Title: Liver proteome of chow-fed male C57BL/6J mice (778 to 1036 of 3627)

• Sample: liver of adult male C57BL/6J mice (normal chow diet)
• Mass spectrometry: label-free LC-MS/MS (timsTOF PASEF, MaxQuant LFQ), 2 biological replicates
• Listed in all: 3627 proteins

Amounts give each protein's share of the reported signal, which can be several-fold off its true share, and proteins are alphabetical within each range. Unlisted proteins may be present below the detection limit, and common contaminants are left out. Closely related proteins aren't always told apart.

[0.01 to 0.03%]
• APOBEC1 complementation factor (A1cf)
• Kynurenine/alpha-aminoadipate aminotransferase, mitochondrial (Aadat)
• ATP-binding cassette sub-family A member 6 (Abca6)
• ATP-binding cassette sub-family C member 6 (Abcc6)
• ATP-binding cassette sub-family E member 1 (Abce1)
• Acetyl-CoA carboxylase 2 (Acacb)
• Short/branched chain specific acyl-CoA dehydrogenase, mitochondrial (Acadsb)
• Acyl-CoA-binding domain-containing protein 5 (Acbd5)
• Acyl-coenzyme A synthetase ACSM3, mitochondrial (Acsm3)
• Actin-related protein 2 (Actr2)
• Aminoacylase-1 (Acy1)
• All-trans-retinol dehydrogenase [NAD(+)] ADH4 (Adh4)
• Alpha-2-HS-glycoprotein (Ahsg)
• Aminoacyl tRNA synthase complex-interacting multifunctional protein 1 (Aimp1)
• Adenylate kinase 4, mitochondrial (Ak4)
• Aldehyde dehydrogenase family 16 member A1 (Aldh16a1)
• Aminomethyltransferase, mitochondrial (Amt)
• Aminopeptidase N (Anpep)
• Aldehyde oxidase 1 (Aox1)
• AP-2 complex subunit beta (Ap2b1)
• AP-2 complex subunit mu (Ap2m1)
• Apolipoprotein A-IV (Apoa4)
• MICOS complex subunit Mic27 (Apool)
• Actin-related protein 2/3 complex subunit 1B (Arpc1b)
• Actin-related protein 2/3 complex subunit 2 (Arpc2)
• Actin-related protein 2/3 complex subunit 4 (Arpc4)
• Arsenite methyltransferase (As3mt)
• ATPase family AAA domain-containing protein 3A (Atad3a)
• Plasma membrane calcium-transporting ATPase 4 (Atp2b4)
• ATP synthase F(0) complex subunit f, mitochondrial (Atp5mf)
• V-type proton ATPase subunit B, brain isoform (Atp6v1b2)
• B-cell receptor-associated protein 31 (Bcap31)
• Carbonic anhydrase 2 (Ca2)
• Calumenin (Calu)
• 3-oxoacyl-[acyl-carrier-protein] reductase (Cbr4)
• PAT complex subunit CCDC47 (Ccdc47)
• Centromere protein V (Cenpv)
• Acylcarnitine hydrolase (Ces2c)
• Complement factor H (Cfh)
• Chloride intracellular channel protein 4 (Clic4)
• ATP-dependent Clp protease proteolytic subunit, mitochondrial (Clpp)
• ATP-dependent clpX-like chaperone, mitochondrial (Clpx)
• Protein canopy homolog 2 (Cnpy2)
• Cordon-bleu protein-like 1 (Cobll1)
• Ceruloplasmin (Cp)
• Protein CREG1 (Creg1)
• Cysteine-rich protein 2 (Crip2)
• Peroxisomal carnitine O-octanoyltransferase (Crot)
• Cystatin-B (Cstb)
• Catenin beta-1 (Ctnnb1)
• Pro-cathepsin H (Ctsh)
• Cathepsin Z (Ctsz)
• Cytochrome P450 2C37 (Cyp2c37)
• Cytochrome P450 2C70 (Cyp2c70)
• Cytochrome P450 2J5 (Cyp2j5)
• Cytochrome P450 4A12A (Cyp4a12a)
• Aromatic-L-amino-acid decarboxylase (Ddc)
• Protein DDI1 homolog 2 (Ddi2)
• Spliceosome RNA helicase Ddx39b (Ddx39b)
• Probable ATP-dependent RNA helicase DDX5 (Ddx5)
• D-glutamate cyclase, mitochondrial (Dglucy)
• ATP-dependent RNA helicase A (Dhx9)
• DnaJ homolog subfamily A member 1 (Dnaja1)
• DnaJ homolog subfamily B member 11 (Dnajb11)
• Desmoplakin (Dsp)
• Ethylmalonyl-CoA decarboxylase (Echdc1)
• Early endosome antigen 1 (Eea1)
• Eukaryotic translation initiation factor 1 (Eif1)
• Eukaryotic translation initiation factor 2 subunit 1 (Eif2s1)
• Eukaryotic translation initiation factor 2 subunit 2 (Eif2s2)
• Eukaryotic translation initiation factor 3 subunit C (Eif3c)
• Eukaryotic translation initiation factor 3 subunit F (Eif3f)
• Eukaryotic translation initiation factor 3 subunit I (Eif3i)
• Eukaryotic translation initiation factor 3 subunit J-A (Eif3j1/Eif3j2)
• Eukaryotic translation initiation factor 3 subunit L (Eif3l)
• Eukaryotic translation initiation factor 5 (Eif5)
• Eukaryotic translation initiation factor 5B (Eif5b)
• Echinoderm microtubule-associated protein-like 2 (Eml2)
• Glutamyl aminopeptidase (Enpep)
• Ectonucleoside triphosphate diphosphohydrolase 5 (Entpd5)
• Endoplasmic reticulum aminopeptidase 1 (Erap1)
• Eukaryotic peptide chain release factor subunit 1 (Etf1)
• Fatty-acid amide hydrolase 1 (Faah)
• Fatty acid-binding protein, intestinal (Fabp2)
• Fatty acid-binding protein 5 (Fabp5)
• Oxaloacetate tautomerase Fahd2a, mitochondrial (Fahd2a)
• Constitutive coactivator of PPAR-gamma-like protein 1 (FAM120A)
• Phenylalanine--tRNA ligase alpha subunit (Farsa)
• rRNA 2'-O-methyltransferase fibrillarin (Fbl)
• FGGY carbohydrate kinase domain-containing protein (Fggy)
• Peptidyl-prolyl cis-trans isomerase FKBP3 (Fkbp3)
• Ras GTPase-activating protein-binding protein 1 (G3bp1)
• Stalled ribosome sensor GCN1 (Gcn1)
• Rab GDP dissociation inhibitor alpha (Gdi1)
• Elongation factor G, mitochondrial (Gfm1)
• Glutaredoxin-related protein 5, mitochondrial (Glrx5)
• Guanine nucleotide-binding protein G(i) subunit alpha-2 (Gnai2)
• Glycerol-3-phosphate acyltransferase 1, mitochondrial (Gpam)
• Gephyrin (Gphn)
• Glutathione reductase, mitochondrial (Gsr)
• Glutathione S-transferase A1 (Gsta1)
• Glutathione S-transferase Mu 6 (Gstm6)
• Beta-glucuronidase (Gusb)
• H-2 class I histocompatibility antigen, K-B alpha chain (H2-K1)
• 2-Hydroxyacid oxidase 1 (Hao1)
• Hepatoma-derived growth factor (Hdgf)
• Hydroxymethylglutaryl-CoA synthase, cytoplasmic (Hmgcs1)
• Heterogeneous nuclear ribonucleoproteins C1/C2 (Hnrnpc)
• Heterogeneous nuclear ribonucleoprotein D0 (Hnrnpd)
• Heterogeneous nuclear ribonucleoprotein F (Hnrnpf)
• Hypoxanthine-guanine phosphoribosyltransferase (Hprt1)
• Estradiol 17-beta-dehydrogenase 11 (Hsd17b11)
• Very-long-chain 3-oxoacyl-CoA reductase (Hsd17b12)
• Estradiol 17-beta-dehydrogenase 2 (Hsd17b2)
• Heat shock 70 kDa protein 1B (Hspa1b/Hspa1a)
• Heat shock protein 105 kDa (Hsph1)
• Isoleucine--tRNA ligase, cytoplasmic (Iars1)
• Insulin-degrading enzyme (Ide)
• Immunoglobulin heavy constant gamma 2B (Ighg2b)
• Isochorismatase domain-containing protein 1 (Isoc1)
• Integrin beta-1 (Itgb1)
• Far upstream element-binding protein 2 (Khsrp)
• Kininogen-1 (Kng1)
• Leucine--tRNA ligase, cytoplasmic (Lars1)
• LIM and SH3 domain protein 1 (Lasp1)
• Galectin-1 (Lgals1)
• Galectin-3-binding protein (Lgals3bp)
• Lamin-B1 (Lmnb1)
• Alpha-mannosidase 2 (Man2a1)
• Mesencephalic astrocyte-derived neurotrophic factor (Manf)
• Matrin-3 (Matr3)
• Mitochondrial antiviral-signaling protein (Mavs)
• Enoyl-[acyl-carrier-protein] reductase, mitochondrial (Mecr)
• Mitofusin-2 (Mfn2)
• Transport and Golgi organization protein 1 homolog (Mia3)
• Malonyl-CoA decarboxylase, mitochondrial (Mlycd)
• Mannosyl-oligosaccharide glucosidase (Mogs)
• Mitochondrial pyruvate carrier 2 (Mpc2)
• Translation initiation factor IF-2, mitochondrial (Mtif2)
• Murinoglobulin-2 (Mug2)
• Myosin-11 (Myh11)
• Myosin regulatory light chain 12B (Myl12b)
• Unconventional myosin-Ic (Myo1c)
• Alpha-N-acetylgalactosaminidase (Naga)
• N-acetyltransferase family 8 member 2 (Nat8f2)
• NADH dehydrogenase [ubiquinone] 1 alpha subcomplex subunit 11 (Ndufa11)
• NADH dehydrogenase [ubiquinone] 1 alpha subcomplex subunit 6 (Ndufa6)
• NADH dehydrogenase [ubiquinone] 1 alpha subcomplex subunit 7 (Ndufa7)
• NADH dehydrogenase [ubiquinone] 1 beta subcomplex subunit 4 (Ndufb4)
• NADH dehydrogenase [ubiquinone] 1 beta subcomplex subunit 5, mitochondrial (Ndufb5)
• NADH dehydrogenase [ubiquinone] 1 beta subcomplex subunit 7 (Ndufb7)
• NADH dehydrogenase [ubiquinone] 1 beta subcomplex subunit 9 (Ndufb9)
• NADH dehydrogenase [ubiquinone] 1 subunit C2 (Ndufc2)
• NADH dehydrogenase [ubiquinone] iron-sulfur protein 4, mitochondrial (Ndufs4)
• NADH dehydrogenase [ubiquinone] iron-sulfur protein 6, mitochondrial (Ndufs6)
• Protein NipSnap homolog 3B (Nipsnap3b)
• BOS complex subunit NOMO1 (Nomo1)
• Non-POU domain-containing octamer-binding protein (Nono)
• Nucleophosmin (Npm1)
• Sterol-4-alpha-carboxylate 3-dehydrogenase, decarboxylating (Nsdhl)
• NAD-capped RNA hydrolase NUDT12 (Nudt12)
• Obg-like ATPase 1 (Ola1)
• 3-oxoacyl-[acyl-carrier-protein] synthase, mitochondrial (Oxsm)
• RNA polymerase II-associated factor 1 homolog (Paf1)
• Bifunctional phosphoribosylaminoimidazole carboxylase/phosphoribosylaminoimidazole succinocarboxamide synthetase (Paics)
• Na(+)/H(+) exchange regulatory cofactor NHE-RF3 (Pdzk1)
• Presequence protease, mitochondrial (Pitrm1)
• Pyruvate kinase PKM (Pkm)
• Plasminogen (Plg)
• Pyridoxal phosphate homeostasis protein (Plpbp)
• N-fatty-acyl-amino acid synthase/hydrolase PM20D1 (Pm20d1)
• Calcium-independent phospholipase A2-gamma (Pnpla8)
• Serum paraoxonase/lactonase 3 (Pon3)
• Peptidyl-prolyl cis-trans isomerase D (Ppid)
• Peptidyl-prolyl cis-trans isomerase F, mitochondrial (Ppif)
• Serine/threonine-protein phosphatase PP1-alpha catalytic subunit (Ppp1ca)
• Glucosidase 2 subunit beta (Prkcsh)
• Proteasome subunit alpha type-2 (Psma2)
• Proteasome subunit alpha type-4 (Psma4)
• Proteasome subunit beta type-5 (Psmb5)
• 26S proteasome regulatory subunit 6B (Psmc4)
• 26S proteasome non-ATPase regulatory subunit 12 (Psmd12)
• 26S proteasome non-ATPase regulatory subunit 13 (Psmd13)
• 26S proteasome non-ATPase regulatory subunit 4 (Psmd4)
• Proteasome activator complex subunit 2 (Psme2)
• Prostaglandin reductase-3 (Ptgr3)
• Transcriptional activator protein Pur-alpha (Pura)
• Glutamine--tRNA ligase (Qars1)
• Ras-related protein Rab-18 (Rab18)
• Ras-related protein Rab-2A (Rab2a/Rab2b)
• Ras-related C3 botulinum toxin substrate 1 (Rac1)
• Retinol dehydrogenase 16 (Rdh16)
• Regulator of microtubule dynamics protein 3 (Rmdn3)
• Aminopeptidase B (Rnpep)
• Large ribosomal subunit protein eL13 (Rpl13)
• Large ribosomal subunit protein uL13 (Rpl13a)
• Large ribosomal subunit protein eL14 (Rpl14)
• Large ribosomal subunit protein eL21 (Rpl21)
• Large ribosomal subunit protein eL22 (Rpl22)
• Large ribosomal subunit protein eL24 (Rpl24)
• Large ribosomal subunit protein uL24 (Rpl26)
• Large ribosomal subunit protein uL15 (Rpl27a)
• Large ribosomal subunit protein eL31 (Rpl31)
• Large ribosomal subunit protein eL36 (Rpl36)
• Large ribosomal subunit protein eL43 (Rpl37a)
• Large ribosomal subunit protein eL38 (Rpl38)
• Large ribosomal subunit protein uL2 (Rpl8)
• Large ribosomal subunit protein uL6 (Rpl9)
• Small ribosomal subunit protein uS19 (Rps15)
• Small ribosomal subunit protein eS21 (Rps21)
• Small ribosomal subunit protein eS24 (Rps24)
• Small ribosomal subunit protein eS26 (Rps26)
• Small ribosomal subunit protein eS27-like (Rps27l)
• Phosphatidylinositol-3-phosphatase SAC1 (Sacm1l)
• Sorting and assembly machinery component 50 homolog (Samm50)
• Serine--tRNA ligase, cytoplasmic (Sars1)
• Acyl-CoA desaturase 1 (Scd1)
• Succinate dehydrogenase cytochrome b560 subunit, mitochondrial (Sdhc)
• Protein SEC13 homolog (Sec13)
• Vesicle-trafficking protein SEC22b (Sec22b)
• Protein transport protein Sec24A (Sec24a)
• Protein transport protein Sec61 subunit beta (Sec61b)
• Translocation protein SEC63 homolog (Sec63)
• Alpha-1-antitrypsin 1-2 (Serpina1b)
• Protein SET (Set)
• Adapter Sh3bgrl (Sh3bgrl)
• Sedoheptulokinase (Shpk)
• Solute carrier family 2, facilitated glucose transporter member 2 (Slc2a2)
• Sodium-coupled neutral amino acid transporter 3 (Slc38a3)
• Solute carrier organic anion transporter family member 1A1 (Slco1a1)
• Sorting nexin-2 (Snx2)
• Serine/arginine-rich splicing factor 1 (Srsf1)
• Hsc70-interacting protein (St13)
• Serine-threonine kinase receptor-associated protein (Strap)
• Dolichyl-diphosphooligosaccharide--protein glycosyltransferase subunit STT3A (Stt3a)
• Tryptophan 2,3-dioxygenase (Tdo2)
• Threonine synthase-like 2 (Thnsl2)
• Mitochondrial import inner membrane translocase subunit Tim10 B (Timm10b)
• Mitochondrial import inner membrane translocase subunit TIM44 (Timm44)
• Mitochondrial import inner membrane translocase subunit Tim8 A (Timm8a1)
• Mitochondrial import inner membrane translocase subunit Tim9 (Timm9)
• Transmembrane emp24 domain-containing protein 10 (Tmed10)
• Mitochondrial import receptor subunit TOM70 (Tomm70)
• Thiopurine S-methyltransferase (Tpmt)
• Translationally-controlled tumor protein (Tpt1)
• Tetratricopeptide repeat protein 39C (Ttc39c)
• Tubulin beta-2A chain (Tubb2a/Tubb2b)
• Twinfilin-1 (Twf1)
• Thioredoxin-like protein 1 (Txnl1)
• Thioredoxin reductase 2, mitochondrial (Txnrd2)
• Ubiquitin-conjugating enzyme E2 L3 (Ube2l3)
• Ubiquitin-conjugating enzyme E2 N (Ube2n)
• UDP-glucose:glycoprotein glucosyltransferase 1 (Uggt1)
• UDP-glucuronosyltransferase 1A9 (Ugt1a9)
• Regulator of nonsense transcripts 1 (Upf1)
• Cytochrome b-c1 complex subunit 9 (Uqcr10)
• Vacuolar protein sorting-associated protein 35 (Vps35)
• von Willebrand factor A domain-containing protein 5A (Vwa5a)
• Tyrosine--tRNA ligase, cytoplasmic (Yars1)